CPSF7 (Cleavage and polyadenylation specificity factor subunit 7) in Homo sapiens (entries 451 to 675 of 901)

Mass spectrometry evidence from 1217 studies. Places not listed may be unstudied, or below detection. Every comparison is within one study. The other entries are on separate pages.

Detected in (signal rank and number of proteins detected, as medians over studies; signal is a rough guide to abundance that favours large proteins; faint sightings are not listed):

- LOUCY cells | rank 1500 of 3600 (1 study)
- activated CD4+ T cells | rank 1400 of 3400 (1 study)
- nasal epithelium ALI culture (Homo sapiens with Severe acute respiratory syndrome coronavirus 2) | rank 1600 of 4300 (1 study)
- RPE1 cells | rank 1500 of 3800 (4 studies, 1200 to 1900)
- HCT116 cells | rank 1800 of 5400 (32 studies, middle half 1500 to 2100)
- Hep3B2.1-7 cells | rank 2000 of 6600 (1 study)
- pancreatic tumor | rank 2200 of 8200 (2 studies, 2000 to 2400)
- cultured breast cell line | rank 2000 of 6900 (1 study)
- RPTEC/TERT1 cells | rank 1500 of 4000 (1 study)
- HCCLM3 cells | rank 1900 of 5800 (1 study)
- A549 cells (Homo sapiens with Influenza B virus) | rank 1800 of 5300 (1 study)
- skin fibroblasts | rank 1600 of 4100 (9 studies, middle half 1300 to 2000)
- WPMY-1 cells | rank 1400 of 3100 (1 study)
- lung tumor | rank 1900 of 5700 (4 studies, 1700 to 2700)
- ReN-derived astrocytes | rank 1200 of 2300 (1 study)
- SNU-423 cells | rank 2000 of 6600 (1 study)
- Huh7 cells (Homo sapiens with MERS coronavirus) | rank 2100 of 6900 (1 study)
- 143B cells | rank 1700 of 4500 (1 study)
- induced regulatory T cells | rank 1500 of 3500 (1 study)
- iPSC-derived microglia | rank 2000 of 6500 (3 studies, 1800 to 2700)
- Huh-7 Lunet cells | rank 1300 of 2700 (1 study)
- SK-HEP-1 cells | rank 1500 of 3600 (1 study)
- ovarian clear cell carcinoma cells | rank 1900 of 6100 (1 study)
- HPNE cells | rank 1800 of 4900 (1 study)
- fibroblasts | rank 1900 of 5700 (6 studies, 850 to 3100)
- giant cell tumor of bone cells | rank 2100 of 7000 (1 study)
- coronary artery smooth muscle cells | rank 1500 of 3600 (2 studies, 750 to 2300)
- dermal lymphatic endothelial cells | rank 1700 of 4600 (1 study)
- iPSC-derived endothelial cells | rank 2100 of 6700 (1 study)
- TEX cells | rank 2100 of 6800 (1 study)
- NCI-H292 cells | rank 1900 of 6000 (1 study)
- SK-BR-3 cells | rank 1900 of 5700 (2 studies, 1700 to 2100)
- H4 cells | rank 1800 of 5100 (1 study)
- HUVEC | rank 2000 of 6500 (5 studies, 1600 to 2600)
- SUIT-2 cells | rank 1200 of 2100 (1 study)
- cartilage chondrocytes | rank 1400 of 3100 (1 study)
- naive pluripotent stem cells | rank 1700 of 4300 (1 study)
- CD8+ T cell clones | rank 1400 of 2800 (1 study)
- AML blasts | rank 1900 of 5800 (2 studies, 1000 to 2800)
- liver endothelial cells | rank 2300 of 8400 (1 study)
- head and neck squamous cell carcinoma tumor | rank 2500 of 9200 (1 study)
- glioblastoma primary cells | rank 1400 of 3200 (1 study)
- HCC1937 cells | rank 1600 of 4100 (1 study)
- A549-ACE2 cells (Homo sapiens with Severe acute respiratory syndrome-related coronavirus) | rank 1900 of 5700 (1 study)
- Huh7 cells (Homo sapiens with Poliovirus) | rank 1100 of 1800 (1 study)
- MRC-5 cells (Homo sapiens with Simian adenovirus Y25 with Severe acute respiratory syndrome coronavirus 2) | rank 2000 of 5900 (1 study)
- cardiac organoids | rank 1900 of 5200 (2 studies, 1400 to 2300)
- craniopharyngioma | rank 1600 of 3600 (1 study)
- neuroepithelial stem cells | rank 1500 of 3200 (1 study)
- aortic smooth muscle cells | rank 1900 of 5300 (1 study)
- umbilical vein endothelial cells | rank 1900 of 5600 (4 studies, 1800 to 2200)
- MM6 cells | rank 2000 of 5900 (1 study)
- myoblasts (Homo sapiens with Zika virus) | rank 1500 of 3300 (1 study)
- cancer-associated fibroblasts | rank 2100 of 6700 (2 studies, 1500 to 2800)
- peripheral blood mononuclear cells | rank 2000 of 5900 (5 studies, 340 to 2400)
- 451Lu cells | rank 1600 of 4000 (1 study)
- MUTZ-3 cells | rank 1700 of 4200 (1 study)
- honeycomb cyst airway | rank 1600 of 3500 (1 study)
- SUP-T1 cells | rank 1400 of 2700 (2 studies, 1000 to 1700)
- RC-K8 cells | rank 2300 of 7800 (1 study)
- MOLT-16 cells | rank 1500 of 3400 (1 study)
- lung | rank 2000 of 5800 (5 studies, 1600 to 2500)
- stem cell-derived cardiomyocyte aggregates | rank 1700 of 4000 (1 study)
- UPMD2 cells | rank 1500 of 3200 (1 study)
- HaCaT cells (Homo sapiens with Human alphaherpesvirus 1) | rank 2000 of 5800 (1 study)
- LN-229 cells | rank 1400 of 2900 (1 study)
- pancreatic β-like cell spheroids | rank 1300 of 2400 (1 study)
- stem cell-derived cerebral organoids | rank 2000 of 5600 (1 study)
- endothelial cells | rank 1700 of 4300 (1 study)
- Hs 766T cells | rank 1300 of 2400 (2 studies)
- AGS cells | rank 1900 of 5300 (3 studies, 60 to 2100)
- MEG-01 cells | rank 2300 of 7300 (2 studies, 1500 to 3000)
- meibomian gland carcinoma cells | rank 1600 of 3800 (1 study)
- placenta barrier model | rank 2200 of 7000 (1 study)
- GP2d cells | rank 2100 of 6200 (1 study)
- myoblasts | rank 1400 of 2700 (2 studies, 1300 to 1500)
- ECRF24 cells | rank 1600 of 3300 (1 study)
- CFPAC-1 cells | rank 1200 of 2100 (1 study)
- SW1710 cells | rank 1400 of 2500 (1 study)
- conventional CD4+ T cells | rank 1500 of 3000 (1 study)
- HPB-ALL cells | rank 1600 of 3200 (1 study)
- Ewing sarcoma xenograft tumors (Homo sapiens with Mus musculus) | rank 2000 of 5600 (1 study)
- NCI-H1650 cells | rank 1600 of 3300 (1 study)
- pancreatic stellate cells | rank 1800 of 4200 (1 study)
- podocytes | rank 1400 of 2700 (2 studies)
- BPH1 cells | rank 1100 of 1600 (1 study)
- HPAF-II cells | rank 1900 of 4900 (1 study)
- regulatory T cells | rank 1500 of 3100 (1 study)
- endothelial colony forming cells | rank 2500 of 8300 (1 study)
- VL-17A cells | rank 2200 of 6100 (1 study)
- HFE cells | rank 1100 of 1700 (1 study)
- BT12 cells | rank 1300 of 2400 (1 study)
- pancreatic islets | rank 2100 of 5800 (2 studies, 1200 to 3000)
- K029A cells | rank 2300 of 6600 (1 study)
- umbilical cord blood | rank 1300 of 2200 (1 study)
- KGN cells | rank 1800 of 4100 (3 studies, 1700 to 2500)
- H1944 cells | rank 1400 of 2700 (1 study)
- LM3 cells | rank 2000 of 5300 (1 study)
- NCI-H838 cells | rank 1600 of 3100 (1 study)
- PANC-1 and stellate cell co-culture | rank 1300 of 2200 (1 study)
- liver metastasis | rank 2400 of 7000 (1 study)
- U-87 MG cells | rank 2000 of 5200 (4 studies, 930 to 2400)
- monocyte-derived macrophages | rank 2100 of 5800 (5 studies, 1700 to 2700)
- osteoblasts | rank 2400 of 7100 (1 study)
- bone marrow mesenchymal stem cells | rank 2100 of 5500 (2 studies, 1700 to 2500)
- metastatic tumor | rank 1300 of 2100 (1 study)
- hepatocytes | rank 1800 of 4100 (7 studies, 1400 to 2400)
- CD3+ T cells | rank 1600 of 3100 (1 study)
- monocytes | rank 1500 of 2900 (4 studies, 1200 to 1700)
- cardiac fibroblasts | rank 1800 of 3900 (1 study)
- cerebral cortex | rank 1800 of 3800 (2 studies, 500 to 3000)
- kidney | rank 1900 of 4200 (4 studies, 1600 to 2400)
- microglia | rank 2400 of 7200 (1 study)
- MKN cells | rank 1400 of 2200 (1 study)
- LM2 cells | rank 2500 of 7400 (1 study)
- MRC-5 cells | rank 2000 of 4700 (2 studies)
- pleura | rank 2200 of 5500 (1 study)
- glioblastoma stem cells | rank 1600 of 2900 (2 studies, 1200 to 1900)
- CD4+ CAR-T cells | rank 2100 of 5100 (1 study)
- breast | rank 2400 of 6600 (2 studies, 1200 to 3500)
- Expi293F cells | rank 1700 of 3400 (1 study)
- PL45 cells | rank 1500 of 2500 (1 study)
- OCI-Ly1 cells | rank 2600 of 7900 (1 study)
- blood outgrowth endothelial cells | rank 2700 of 8300 (1 study)
- SiHa cells (Homo sapiens with Human papillomavirus type 16) | rank 1800 of 3900 (1 study)
- myotubes | rank 1500 of 2500 (3 studies, 1100 to 1700)
- olfactory bulb | rank 1600 of 3000 (2 studies, 1200 to 2100)
- fibroblasts (Homo sapiens with human cytomegalovirus) | rank 2400 of 6600 (1 study)
- bone marrow plasma cells | rank 2100 of 4900 (2 studies, 1800 to 2300)
- fibroblasts (Homo sapiens with Murine respirovirus) | rank 2500 of 7300 (1 study)
- MDA-MB-415 cells | rank 1900 of 4000 (1 study)
- urothelial tumor cells | rank 1800 of 3700 (1 study)
- placental villi (Homo sapiens with Zika virus) | rank 1700 of 3200 (1 study)
- WI-38 cells | rank 1500 of 2500 (1 study)
- CCRF-CEM cells | rank 1800 of 3600 (1 study)
- QH cells | rank 1800 of 3500 (1 study)
- hippocampal graft (Homo sapiens with Mus musculus) | rank 2600 of 7600 (1 study)
- Capan-2 cells | rank 1500 of 2400 (3 studies, 1200 to 1600)
- NUGC cells | rank 1400 of 2200 (1 study)
- ChiPS4 cells | rank 1900 of 3900 (1 study)
- myospheres | rank 1500 of 2500 (1 study)
- keratinocytes | rank 2000 of 4200 (5 studies, 1500 to 2500)
- neutrophils | rank 1700 of 3100 (4 studies, 1500 to 2700)
- B cells | rank 1600 of 2900 (3 studies, 1100 to 1900)
- organotypic epidermis | rank 2500 of 6700 (1 study)
- ileum | rank 1800 of 3500 (1 study)
- valve interstitial cells | rank 2700 of 7600 (1 study)
- pancreatic tumor epithelium | rank 1700 of 3200 (1 study)
- CD8+ T cells | rank 1600 of 2600 (3 studies, 1100 to 1600)
- CuFi-5 cells | rank 1900 of 3700 (1 study)
- intestinal epithelial cell monolayers | rank 2300 of 5500 (1 study)
- urothelial tumoroids | rank 1900 of 3800 (1 study)
- UMRC-2 cells | rank 1500 of 2400 (1 study)
- HCT-15 cells | rank 2400 of 5900 (2 studies, 1300 to 3500)
- blood neutrophils | rank 2000 of 4000 (7 studies, 1300 to 2500)
- MEL202 R625G-DEG cells | rank 2800 of 7900 (1 study)
- BT-20 cells | rank 2400 of 6000 (2 studies, 2100 to 2700)
- HPAC cells | rank 1500 of 2400 (3 studies, 1200 to 1600)
- monocyte-derived dendritic cells | rank 1400 of 2100 (1 study)
- renal proximal tubular epithelial cells | rank 2700 of 7500 (1 study)
- exocrine pancreas parenchyma | rank 2400 of 5900 (1 study)
- cerebellum | rank 1900 of 3700 (3 studies, 1400 to 1900)
- synovial membrane | rank 2600 of 7000 (1 study)
- macrophages | rank 1900 of 3600 (2 studies, 1300 to 2500)
- colorectal tumor | rank 2000 of 4000 (5 studies, 1700 to 2600)
- olfactory mucosa | rank 1800 of 3300 (1 study)
- intestinal organoid monolayers (Homo sapiens with microbial community) | rank 2500 of 6300 (1 study)
- 92-1 cells | rank 1700 of 2900 (1 study)
- urothelial cells | rank 2700 of 7500 (1 study)
- synovial fibroblasts | rank 2500 of 6000 (1 study)
- foreskin fibroblasts | rank 1700 of 3000 (3 studies, 1300 to 2600)
- skeletal muscle myotubes | rank 1800 of 3300 (1 study)
- differentiated neural progenitor cells | rank 2500 of 5900 (1 study)
- urothelial cells (Homo sapiens with BK polyomavirus) | rank 2800 of 7500 (1 study)
- cultured adipocytes | rank 2500 of 6000 (1 study)
- gingival fibroblasts (Homo sapiens with Human alphaherpesvirus 1) | rank 2300 of 5200 (1 study)
- prefrontal cortex | rank 3000 of 8500 (1 study)
- monocytes (Homo sapiens with Zika virus) | rank 1700 of 2800 (1 study)
- bone marrow mesenchymal stromal cells | rank 2300 of 4800 (2 studies, 2000 to 2500)
- kidney tubulointerstitium | rank 2700 of 6800 (1 study)
- BT40 cells | rank 2200 of 4600 (1 study)
- colon | rank 2200 of 4400 (5 studies, 1500 to 3000)
- colon mucosa | rank 2000 of 3700 (4 studies, 1900 to 2600)
- RCC4 cells | rank 2600 of 6300 (1 study)
- placental villi | rank 1900 of 3200 (1 study)
- SCC61 cells | rank 1900 of 3300 (1 study)
- BeWo b30 cells | rank 2100 of 4000 (1 study)
- renal proximal tubular epithelial cells (Homo sapiens with BK polyomavirus) | rank 2900 of 7500 (1 study)
- HMEC-1 cells | rank 1900 of 3300 (1 study)
- Caki-2 cells | rank 1900 of 3300 (1 study)
- limbal epithelial stem cells | rank 2100 of 4100 (1 study)
- 3D bone model | rank 1900 of 3300 (1 study)
- WM-266-4 cells | rank 1600 of 2500 (1 study)
- HepAD38 cells | rank 2200 of 4400 (1 study)
- ascending colon | rank 1600 of 2300 (1 study)
- skin organoid epidermis | rank 2800 of 7100 (1 study)
- ACHN cells | rank 2000 of 3400 (1 study)
- SK-N-BE(2)-C cells | rank 2300 of 4700 (1 study)
- nasal mucosa | rank 2100 of 4000 (1 study)
- JSQ-3 cells | rank 1900 of 3300 (1 study)
- amniotic fluid cells | rank 1700 of 2700 (1 study)
- glioblastoma tumor | rank 1900 of 3100 (1 study)
- primary hepatocytes | rank 2500 of 5400 (2 studies, 2200 to 2800)
- A-498 cells | rank 2500 of 5300 (2 studies, 2200 to 2700)
- H226 cells | rank 1900 of 3100 (1 study)
- CHLA-266 cells | rank 1800 of 2700 (1 study)
- pelvis | rank 2500 of 5400 (1 study)
- HPDE cells | rank 1700 of 2500 (1 study)
- PC-3 and PC-3M cells | rank 1800 of 2600 (1 study)
- kidney cortex | rank 2700 of 6200 (1 study)
- HGEK-16 gingival keratinocytes | rank 1900 of 3100 (1 study)
- Purkinje cells | rank 2000 of 3400 (1 study)
- skin | rank 2100 of 3700 (7 studies, 1100 to 2500)
- oral squamous cell carcinoma | rank 2400 of 4600 (1 study)
- liver spheroids | rank 2700 of 5900 (1 study)
- liver | rank 2500 of 4800 (16 studies, middle half 2100 to 3100)
- low-density neutrophils | rank 2000 of 3200 (1 study)
- skeletal muscle | rank 2500 of 4900 (2 studies, 1800 to 3100)
- hepatocyte spheroids | rank 2100 of 3400 (2 studies, 1800 to 2300)
- bronchial epithelial cells (Homo sapiens with Severe acute respiratory syndrome coronavirus 2) | rank 2600 of 5400 (1 study)
- vertebra | rank 2700 of 5700 (1 study)
- transplanted colon organoids | rank 2500 of 4700 (1 study)
- pelvis bone marrow | rank 2700 of 5500 (1 study)
- HSB-2 cells | rank 2100 of 3300 (1 study)
- teratoma | rank 2100 of 3400 (1 study)